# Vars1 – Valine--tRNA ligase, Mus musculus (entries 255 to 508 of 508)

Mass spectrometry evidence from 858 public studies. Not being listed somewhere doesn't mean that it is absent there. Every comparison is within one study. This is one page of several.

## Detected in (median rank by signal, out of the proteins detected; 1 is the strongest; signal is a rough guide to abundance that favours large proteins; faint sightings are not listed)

bone marrow-derived dendritic cells  rank 800 of 2900 (2 studies, 640 to 940)
right atrium  rank 1100 of 5500 (2 studies, 1100 to 1200)
striatum  rank 1100 of 5400 (8 studies, middle half 1000 to 1500)
kidney (Mus musculus with Mouse kidney parvovirus)  rank 700 of 2100 (1 study)
cerebral cortex  rank 1000 of 4500 (15 studies, middle half 460 to 1300)
intestinal dendritic cells  rank 370 of 580 (1 study)
cultured hippocampal neurons  rank 1100 of 4400 (1 study)
flexor digitorum brevis muscle  rank 660 of 1700 (1 study)
skeletal muscle  rank 920 of 3300 (15 studies, middle half 760 to 1400)
cecal submucosal edema  rank 740 of 2100 (1 study)
nucleus pulposus  rank 1100 of 4300 (1 study)
heart left ventricle  rank 1100 of 4200 (5 studies, 450 to 1100)
large intestine  rank 1400 of 7300 (1 study)
circle of Willis  rank 1000 of 4000 (1 study)
aorta  rank 1000 of 4000 (4 studies, 760 to 1300)
heart  rank 1100 of 4000 (28 studies, middle half 790 to 1500)
extensor digitorum longus muscle  rank 970 of 3400 (2 studies, 720 to 1200)
hippocampus  rank 1100 of 4300 (42 studies, middle half 790 to 1400)
retina  rank 940 of 3100 (15 studies, middle half 630 to 1100)
right ventricle  rank 1200 of 4900 (3 studies, 1000 to 1600)
dentate gyrus  rank 1100 of 3800 (2 studies, 440 to 1700)
bone marrow-derived dendritic cells (Mus musculus with Murine coronavirus)  rank 880 of 2600 (1 study)
cerebellum  rank 1100 of 3600 (11 studies, middle half 1000 to 1200)
brain endothelial cells  rank 1200 of 4300 (5 studies, 720 to 1700)
left ventricle  rank 1200 of 4800 (5 studies, 1000 to 1400)
aortic root  rank 880 of 2400 (1 study)
soleus muscle  rank 1200 of 4500 (6 studies, 720 to 1800)
blood plasma  rank 880 of 2400 (1 study)
epididymal white adipose tissue  rank 1200 of 4600 (4 studies, 670 to 2000)
corpus callosum  rank 1300 of 5100 (2 studies, 910 to 1700)
oocytes  rank 1100 of 3600 (4 studies, 590 to 2400)
gastrocnemius muscle  rank 1000 of 3100 (6 studies, 720 to 1200)
aortic arch  rank 810 of 1900 (2 studies, 410 to 1200)
ear dermis  rank 820 of 2000 (1 study)
hypothalamus  rank 1300 of 5000 (8 studies, middle half 1200 to 1500)
splenic red pulp macrophages  rank 1500 of 6400 (1 study)
spinal cord  rank 1100 of 3300 (5 studies, 770 to 1400)
brainstem  rank 1300 of 5000 (2 studies, 1200 to 1500)
cornea  rank 650 of 1100 (1 study)
intestinal crypts  rank 1200 of 3800 (2 studies, 900 to 1500)
back skin dermis  rank 850 of 1900 (1 study)
superior mesenteric artery  rank 970 of 2400 (1 study)
gonadal adipose tissue  rank 1600 of 6400 (1 study)
tibialis anterior muscle  rank 880 of 2000 (3 studies, 710 to 1200)
skin  rank 1000 of 2600 (3 studies, 840 to 1100)
quadriceps muscle  rank 1100 of 3100 (3 studies, 900 to 1100)
cardiomyocytes  rank 1600 of 5800 (2 studies, 940 to 2200)
sciatic nerve  rank 1500 of 5500 (6 studies, 460 to 2400)
subcutaneous adipose tissue  rank 1700 of 6200 (2 studies, 1600 to 1800)
late 2-cell embryo  rank 1500 of 5200 (2 studies, 1300 to 1800)
kidney tubules  rank 1700 of 6100 (2 studies, 1400 to 1900)
gonadal white adipocytes  rank 1900 of 7600 (1 study)
visceral adipose tissue  rank 1700 of 6300 (2 studies, 1500 to 1900)
ascites  rank 830 of 1500 (2 studies, 720 to 940)
morula  rank 1300 of 3400 (2 studies, 930 to 1600)
intestinal villus  rank 700 of 1000 (1 study)
bone marrow-derived macrophages (Mus musculus with Mycobacterium avium)  rank 1000 of 2100 (1 study)
brown adipose tissue  rank 1500 of 4500 (10 studies, middle half 920 to 1700)
subcutaneous white adipose tissue  rank 1800 of 6100 (3 studies, 1100 to 1900)
synovial fluid  rank 1000 of 2000 (1 study)
8-cell embryo  rank 1400 of 3900 (2 studies, 1400 to 1500)
MII oocytes  rank 1700 of 5200 (2 studies, 1600 to 1800)
late 1-cell embryo  rank 1700 of 5200 (2 studies, 1500 to 1900)
macrophages  rank 1800 of 5500 (2 studies, 630 to 2900)
mixed forebrain culture  rank 1400 of 3300 (1 study)
muscle-tendon junction  rank 1400 of 3400 (1 study)
cortex  rank 1400 of 3400 (4 studies, 920 to 2800)
full-grown oocytes  rank 1400 of 3200 (2 studies, 1400 to 1500)
suprachiasmatic nucleus  rank 1000 of 1500 (1 study)
hepatoma cells  rank 2500 of 8600 (1 study)
4-cell embryo  rank 1600 of 3600 (2 studies, 1400 to 1900)
heart infarct border zone  rank 1500 of 2900 (1 study)
cerebrospinal fluid  rank 1500 of 2800 (1 study)
1-cell embryo  rank 1400 of 2500 (1 study)
skeletal muscle fibers  rank 1200 of 1800 (1 study)
motor cortex  rank 1300 of 2100 (1 study)
cerebral microvessels  rank 1400 of 2300 (1 study)
peripheral nerve  rank 1600 of 2900 (1 study)
oocytes and preimplantation embryos  rank 1600 of 2600 (1 study)
mammary xenograft tumor (Homo sapiens with Mus musculus)  rank 2800 of 8100 (1 study)
liver-recruited macrophages  rank 2900 of 4600 (1 study)
hippocampal graft (Homo sapiens with Mus musculus)  rank 4200 of 7600 (1 study)

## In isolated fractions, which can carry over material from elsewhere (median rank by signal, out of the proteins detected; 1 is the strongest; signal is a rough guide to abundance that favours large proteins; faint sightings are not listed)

RAW264.7 osteoclast-like cells, extracellular vesicles  rank 11 of 610 (1 study)
embryonic fibroblasts, chromatin gradient fraction 4  rank 20 of 1900 (1 study)
embryonic fibroblasts, chromatin gradient fraction 3  rank 21 of 990 (1 study)
embryonic fibroblasts, chromatin gradient fraction 2  rank 45 of 1900 (1 study)
J774 macrophages, light membranes  rank 68 of 3100 (1 study)
MH-S cells, extracellular vesicles  rank 85 of 4300 (1 study)
primary myoblasts, cytoplasm  rank 86 of 3800 (1 study)
4T1 cells, extracellular vesicles  rank 54 of 1100 (1 study)
small intestine, extracellular vesicles  rank 60 of 900 (1 study)
pancreas, soluble fraction  rank 130 of 4000 (1 study)
SCLC cells, extracellular vesicles  rank 130 of 2300 (1 study)
T-cell blasts, exosomes  rank 150 of 3100 (1 study)
brain endothelial cells, extracellular vesicles  rank 190 of 4900 (1 study)
embryonic fibroblasts, membranes  rank 180 of 3700 (1 study)
gastrocnemius muscle, soluble fraction  rank 200 of 4300 (1 study)
liver, post-nuclear supernatant  rank 200 of 3800 (1 study)
MC38 cells, culture medium  rank 150 of 1800 (1 study)
bone marrow, cytoplasm  rank 310 of 7300 (1 study)
pancreatic cancer cells, culture medium  rank 190 of 2800 (1 study)
embryonic fibroblasts, cytoplasm  rank 160 of 2000 (1 study)
neocortex, 80S ribosomes  rank 180 of 2200 (1 study)
blood plasma, extracellular vesicles  rank 160 of 1500 (1 study)
skeletal muscle, cytosol  rank 160 of 1500 (1 study)
embryonic stem cells, cytosol  rank 240 of 3300 (1 study)
4T1 cells, small extracellular vesicles  rank 240 of 3300 (2 studies, 150 to 330)
liver, extracellular vesicles  rank 160 of 1400 (1 study)
MIN6 cells, extracellular vesicles  rank 140 of 1100 (1 study)
T-cell blasts, T-cell immunological synaptosomes  rank 260 of 3300 (1 study)
iKras PDAC cells, OOPS organic phase  rank 250 of 2600 (1 study)
C2C12 cells, cytoplasm  rank 410 of 6900 (1 study)
intestinal organoids, mitochondria  rank 260 of 2700 (1 study)
dermal microvascular endothelial cells, extracellular vesicles  rank 290 of 3300 (1 study)
cytotoxic T cells, extracellular vesicles  rank 160 of 1100 (2 studies, 93 to 230)
Renca cells, extracellular vesicles  rank 160 of 840 (1 study)
liver, nuclear extract  rank 440 of 6500 (1 study)
liver, cytoplasm  rank 450 of 6600 (1 study)
testis, 80S ribosomes  rank 210 of 1400 (1 study)
pancreatic cancer cells, cell surface  rank 140 of 590 (1 study)
frontal cortex, synaptosomes  rank 320 of 3000 (1 study)
embryonic stem cells, nuclear extract  rank 310 of 2700 (1 study)
bone marrow c-Kit+ cells, culture medium  rank 200 of 1000 (1 study)
small intestinal epithelial cells, cytosol  rank 440 of 4900 (1 study)
TKE2 cells, extracellular vesicles  rank 220 of 1200 (1 study)
pancreatic cancer cell lines, culture medium  rank 160 of 650 (1 study)
neocortex, polysomes  rank 280 of 2000 (1 study)
induced regulatory T cells, cell surface  rank 310 of 2400 (1 study)
Neuro-2a cells, soluble fraction  rank 240 of 1300 (1 study)
lung, nuclear extract  rank 580 of 7400 (1 study)
embryonic stem cells, nucleus  rank 510 of 5400 (2 studies, 130 to 890)
spleen, integral membranes  rank 340 of 2200 (1 study)
E0771 LM2 cells, plasma membrane  rank 420 of 3300 (1 study)
hepatic stellate cells, cytosol  rank 410 of 3100 (1 study)
GT1-7 cells, light organelle pellet  rank 440 of 3500 (1 study)
RAW264.7 cells, culture medium  rank 200 of 680 (1 study)
astrocytes, culture medium  rank 470 of 3400 (1 study)
lung, extracellular vesicles  rank 490 of 3600 (1 study)
heart left ventricle, soluble fraction  rank 520 of 3800 (1 study)
cerebral cortex, synaptic fraction  rank 340 of 1700 (1 study)
epiblast stem cells, chromatin  rank 550 of 4000 (1 study)
GT1-7 cells, mitochondria  rank 510 of 3400 (1 study)
retina photoreceptor segments, photoreceptor segments  rank 490 of 3000 (1 study)
macrophages, ribosomes  rank 350 of 1400 (1 study)
bone marrow neutrophils, neutrophil extracellular traps  rank 630 of 4600 (1 study)
9091 pancreatic cancer cells, culture medium  rank 500 of 2700 (1 study)
cancer-associated fibroblasts, culture medium  rank 560 of 3400 (1 study)
8661 pancreatic cancer cells, culture medium  rank 490 of 2600 (1 study)
stem cells, chromatin  rank 640 of 4300 (1 study)
brain, nucleus  rank 550 of 3100 (1 study)
brain, membranes  rank 650 of 4300 (2 studies, 510 to 800)
cerebral cortex, synaptoneurosomes  rank 1100 of 8600 (1 study)
bone marrow, membranes  rank 1100 of 8500 (1 study)
embryonic stem cells, mitotic chromosomes  rank 670 of 3100 (1 study)
cortical neurons, membranes  rank 550 of 1900 (1 study)
cerebral cortex, cytosol  rank 1100 of 8200 (1 study)
hippocampus, cytosol  rank 1100 of 7800 (1 study)
brain, extracellular vesicles  rank 620 of 2300 (2 studies, 140 to 1100)
brain, pericentric heterochromatin  rank 700 of 2800 (1 study)
cortical cultures, culture medium (Mus musculus with Human alphaherpesvirus 1)  rank 670 of 2600 (1 study)
heart, membranes  rank 960 of 4900 (1 study)
cortical neuron soma, soma  rank 1000 of 5800 (1 study)
bone marrow neutrophils, neutrophil extracellular traps (Mus musculus with SFTS virus)  rank 900 of 4200 (1 study)
iKras PDAC cells, RNA-bound proteins (OOPS interface)  rank 650 of 2200 (1 study)
mesothelial cells, cytosol  rank 910 of 4200 (1 study)
cortical cultures, culture medium  rank 700 of 2500 (1 study)
retina, membranes  rank 920 of 4200 (1 study)
small intestinal epithelial cells, membranes  rank 1200 of 6400 (1 study)
C2C12 cells, nucleus  rank 1200 of 5800 (1 study)
RAW264.7 cells, phagosomes  rank 810 of 2800 (1 study)
cerebral cortex, synaptosomes  rank 1300 of 6400 (2 studies, 940 to 1600)
hepatic stellate cells, membranes  rank 1000 of 3900 (1 study)
hippocampus, synaptosomes  rank 1100 of 4800 (3 studies, 820 to 1700)
liver, membranes  rank 1000 of 3500 (1 study)
kidney, nuclear extract  rank 1500 of 7200 (1 study)
brain microvessels, microvascular fragments  rank 1700 of 9100 (1 study)
early differentiated embryonic stem cells, chromatin  rank 1200 of 4200 (1 study)
inferior colliculus, synaptosome-enriched P2 fraction  rank 1300 of 4700 (1 study)
brown adipose tissue, mitochondria  rank 1200 of 4300 (1 study)
pluripotent stem cells, chromatin  rank 1400 of 5600 (1 study)
gonadal white adipocytes, culture medium  rank 1600 of 6900 (1 study)
embryonic stem cells, chromatin  rank 1600 of 5700 (2 studies, 1000 to 2100)

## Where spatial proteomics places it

cytosol  RAW264.7 cells
cytoplasm  liver

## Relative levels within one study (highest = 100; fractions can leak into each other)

blastocyst 100, morula 24, metaphase II oocytes 9, 2-cell embryo 7, down to 8-cell embryo 6
intestinal crypt (Paneth cell-enriched) 100, intestinal villus 44, intestinal smooth muscle 34
spleen 100, thymus 88, lung 4, kidney 1
blastocyst 100, 8-cell embryo 49, morula 48, late 2-cell embryo 40, down to late 1-cell embryo 35
tendon 100, muscle-tendon junction 44, skeletal muscle 27
bone marrow 100, spleen 75, stomach 54, brain 50, down to heart 18
dorsal root ganglion 100, paw skin 48, dorsal spinal cord 38, sciatic nerve 16
fractions of neural stem cells: cytosol 100, whole 56, nucleus 23
fractions of 4T1 cells: 2800 g pellet 100, large extracellular vesicles 83, small extracellular vesicles 61, blebbisomes 21, down to motile vesicles 6

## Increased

blastocysts from C57BL/6J female x PWK/PhJ male mice, cultured in vitro from 8-cell embryos vs full-grown oocytes of C57BL/6J female mice; blastocyst vs full-grown oocyte: 5.6× (n=2)
bone marrow-derived macrophages from mice; LPS (24 h) vs untreated, wild type: 1.5× (n=3)
CD8+ T cells from wild-type mice; CD3/CD28 stimulation for 48 h vs not stimulated, Foxk1 knockout: 1.5× (n=4)
astrocytes cultured from postnatal cerebral cortex of C57BL/6J mice; EGF + bFGF vs bFGF alone (10-day culture): 1.6× (n=4)
epididymal visceral white adipose tissue of mice; 8 weeks high-fat diet vs 8 weeks regular chow: 1.5× (n=5)
epididymal visceral white adipose tissue of mice; 4 weeks high-fat diet then 4 weeks chow vs 8 weeks regular chow: 1.7× (n=5)
heart tissue of mice; heterozygous Chchd10 mutant knock-in vs wild type: 1.5× (n=4)
heart of young mice; cardiac-specific Cox10 knockout vs wild type: 1.3× (n=5)
kidney of adult mice; unilateral ureteral obstruction vs sham operation: 1.6× (n=5)
mitochondria isolated from liver of adult C3H/HeJ mice; DEN-induced tumor vs nontumor tissue of DEN-treated mice: 2.2× (n=9)
cytoplasmic fraction of livers from 3-month-old C57BL/6 mice; hepatocyte-specific Atg7 knockout vs control: 1.6×
oocyte-like cells (mini-oocytes) induced in culture from mouse embryonic stem cells vs fully grown oocytes collected from ovaries of mice; 4F mini-oocytes (day 21) vs in vivo fully grown oocytes: 2.2× (n=3)
oocyte-like cells (mini-oocytes) induced in culture from mouse embryonic stem cells vs fully grown oocytes collected from ovaries of mice; 8F mini-oocytes (day 21) vs in vivo fully grown oocytes: 2.1× (n=3)
mouse oocytes and pre-implantation embryos, zona pellucida removed; morula vs 8-cell embryo: 3.6× (n=2)
naive CD4+ T cells purified from spleens of mice; 24 h activation with anti-CD3/CD28 vs resting, young mice: 1.9× (n=3)
sperm from the cauda epididymis of 8-week-old male mice; Tmem232 knockout vs wild type: 1.7× (n=3)

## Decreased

conditioned medium of lethally irradiated mouse 3T3-J2 fibroblast feeder cells; low-quality vs standard-quality feeder layer, medium at 16 h: 4.2× (n=3)
mouse C3H10T1/2 cells; Acly shRNA knockdown vs control: 1.6× (n=3)
decellularized extracellular matrix of colon from mice; DSS colitis day 10 vs healthy: 2.7× (n=5)
decellularized extracellular matrix of colon from mice; DSS colitis day 80 vs healthy: 2.2× (n=5)
mouse embryonic fibroblasts and early iPSC colonies during reprogramming with Yamanaka factors; CYLD-deficient vs wild-type, day 3 of reprogramming: 1.7× (n=3)
mouse embryonic fibroblasts and early iPSC colonies during reprogramming with Yamanaka factors; CYLD-deficient vs wild-type, day 4 of reprogramming: 1.7× (n=3)
neutrophils differentiated from mouse Hoxb8 cells for 4 days vs mouse Hoxb8 cell-derived progenitors, before differentiation; day 4 neutrophils vs day 0 progenitors, control cells: 1.7× (n=3)
inguinal white adipose tissue of adult male C57BL/6J mice; high-fat diet-induced obesity vs chow-fed control: 2.4× (n=5)
oocytes isolated from mouse ovaries; postnatal day 5 vs day 2: 2.1× (n=6)
oocytes isolated from mouse ovaries; postnatal day 15 vs day 10: 1.6× (n=6)
sorted male germ cells from mouse testis; zygotene vs leptotene spermatocytes: 1.5× (n=3)
testes of adult mice; Mov10l1 conditional knockout vs littermate control: 1.6× (n=5)

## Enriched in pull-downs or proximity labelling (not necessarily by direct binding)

streptavidin pull-downs of biotinylated proteins from BV-2 mouse microglia expressing TurboID alone vs streptavidin pull-downs of biotinylated proteins from untransduced BV-2 mouse microglia; TurboID-expressing cells vs untransduced cells, both with biotin and PBS: 4.7× (n=3)
affinity pull-downs from cultured mouse cells; TBK1 pull-down vs GFP alone: 2.1× (n=8)
streptavidin pull-downs from L3-L5 dorsal root ganglia of adult mice fed biotin water; Advillin-Cre TurboID vs Cre-negative control, both given biotin water: 6.9× (n=8)
anti-GR ChIP pull-downs from mouse embryonic fibroblasts; anti-GR pull-down vs IgG pull-down, in wild-type cells: quantified only in wild-type GR (n=3)
EU-RNA click-chemistry pull-downs from mouse embryonic stem cells; EU-labelled vs no-EU control, 0 h of NANOG degradation: quantified only in EU 0 h (n=3)
anti-HA pull-downs from mouse embryonic stem cells; HA-ZKSCAN3 pull-down vs GFP-expressing cells: quantified only in HA-ZKSCAN3 (n=3)
anti-KLF5 and control IgG immunoprecipitations from mouse E14 embryonic stem cells; KLF5 antibody pull-down vs IgG control: 5.3× (n=3)
anti-GFP pull-downs from mouse fibroblasts expressing EGFP-tagged bait; EGFP-Fis1 pull-down vs EGFP-OMP25 pull-down: 4.6× (n=3)
streptavidin pull-downs of biotinylated proteins from mouse im-PSC-C2 pancreatic fibroblasts; BirA*-zyxin proximity labelling vs BirA* control: 2.5× (n=3)
RIME antibody pull-downs from mouse Neuro-2a cells; anti-ARGLU1 pull-down vs IgG, both vehicle-treated: 2.9× (n=2)
anti-DDX41 or IgG immunoprecipitates from mouse retina; anti-DDX41 pull-down from wild-type vs IgG control pull-down: 11× (n=4)

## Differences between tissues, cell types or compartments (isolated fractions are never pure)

Mus musculus 4T1 cells; big EVs vs small EVs: 1.9× lower (n=3)
extracellular vesicles from mouse 4T1 breast cancer cells; MoVes vs small EVs: 9.3× lower (n=3)
extracellular vesicles from mouse 4T1 breast cancer cells; MoVes vs large EVs: 17× lower (n=3)
Mus musculus; GFP-positive interneurons vs GFP-negative cells, both sham: 1.7× lower (n=6)
Mus musculus; dorsal spinal cord vs dorsal root ganglia: 2.6× lower (n=6)
laser-capture microdissected regions of mouse small intestine; crypt region (Paneth cell-enriched) vs villi: 2.2× higher (n=3)
laser-capture microdissected regions of mouse small intestine; crypt region (Paneth cell-enriched) vs smooth muscle: 3.1× higher (n=3)
Mus musculus nuclear extract; kidney vs liver, ZT4: 4.3× lower (n=3)
Mus musculus nuclear extract; kidney vs liver, ZT7: 3.6× lower (n=3)
Mus musculus; liver vs brain: 1.7× higher (n=2)
Mus musculus; lung vs kidney: 3.3× higher (n=3)
Mus musculus nuclear extract; lung vs liver, ZT7: 2.3× lower (n=3)
Mus musculus; mesangial cells vs endothelial cells: 1.6× lower (n=5)
mouse neural stem cells; nucleus vs whole cell input: 2.4× lower (n=4)
mouse neural stem cells; nucleus vs cytosol: 4.3× lower (n=4)
Mus musculus; outer nuclear layer vs photoreceptor segments, in control mice: 4.4× lower (n=6)
Mus musculus T-cell blasts; exosomes vs parental cell lysate: 3.2× higher (n=3)
Mus musculus T-cell blasts; TIS vs parental cell lysate: 3.5× higher (n=3)
soleus muscle of mice, dissected into parts; tendon vs central muscle: 3.6× higher (n=4)
soleus muscle of mice, dissected into parts; tendon vs muscle-tendon junction: 1.7× higher (n=4)

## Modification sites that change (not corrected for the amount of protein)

S215 phosphorylation (Q9Z1Q9): mouse Ba/F3 pro-B cells expressing JAK2; ruxolitinib and EPO vs EPO alone, wild-type JAK2: 2.3× lower (n=4)
S436 phosphorylation (Q9Z1Q9): ULK1/ULK2 double knockout mouse embryonic fibroblasts; HBSS starvation (1 h) vs fed DMEM, in ULK1-re-expressing cells: 2.4× lower (n=5)